== Os02g0794700, Leucine aminopeptidase 2, chloroplastic, Oryza sativa [Q6K669] ==

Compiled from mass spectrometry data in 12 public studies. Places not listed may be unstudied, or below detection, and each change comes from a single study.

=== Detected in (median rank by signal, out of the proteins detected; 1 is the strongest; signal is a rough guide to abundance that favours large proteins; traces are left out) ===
- leaf (Oryza sativa with Magnaporthe oryzae); #35 of 2300 (1 study)
- seedling; #130 of 4200 (1 study)
- leaf; #170 of 4500 (8 studies, middle half 100 to 180)
- cultured cells; #140 of 1900 (1 study)
- shoot; #220 of 4300 (1 study)
- shoot (Oryza sativa with Rhizoctonia solani); #220 of 4300 (1 study)
- anther; #200 of 1700 (1 study)
- seed; #520 of 6000 (1 study)
- leaf (Oryza sativa with Schizotetranychus oryzae); #200 of 510 (1 study)

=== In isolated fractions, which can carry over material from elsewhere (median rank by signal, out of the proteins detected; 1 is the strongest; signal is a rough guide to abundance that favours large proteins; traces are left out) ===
- shoot, extracellular vesicles; #590 of 3900 (1 study)
- shoot, extracellular vesicles (Oryza sativa with Rhizoctonia solani); #600 of 3300 (1 study)

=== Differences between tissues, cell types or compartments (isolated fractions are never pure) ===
- Oryza sativa; seed vs leaf: 2-fold lower (n=3)